SPCC1393.13 (Damage-control phosphatase SPCC1393.13), Schizosaccharomyces pombe

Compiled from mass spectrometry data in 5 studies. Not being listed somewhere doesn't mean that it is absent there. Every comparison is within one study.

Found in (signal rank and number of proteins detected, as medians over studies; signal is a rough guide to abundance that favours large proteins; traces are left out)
  cultured cells: #930 of 2400 (3 studies, 590 to 1000)

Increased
  Schizosaccharomyces pombe whole-cell lysates; phosphate-free medium for 8 h vs before starvation: 1.4-fold
  Schizosaccharomyces pombe whole-cell lysates; phosphate-free medium for 12 h vs before starvation: 1.4-fold
  Schizosaccharomyces pombe whole-cell lysates; phosphate-free medium for 24 h vs before starvation: 1.3-fold
  culture medium of Schizosaccharomyces pombe cells grown in defined synthetic medium for 12 h; phosphate starvation for 12 h vs phosphate-replete medium: 9.1-fold (n=3)